== PolE2 DNA polymerase epsilon subunit 2 in Drosophila melanogaster ==

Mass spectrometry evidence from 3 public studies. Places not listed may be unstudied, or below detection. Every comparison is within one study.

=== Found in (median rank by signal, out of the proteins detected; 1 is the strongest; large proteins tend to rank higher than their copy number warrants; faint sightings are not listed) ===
• larva: #220 of 5000 (1 study)
• prepupa: #560 of 6900 (1 study)
• preblastoderm embryo extract: #1100 of 2500 (1 study)
• S2R+ cells: #1600 of 4200 (1 study)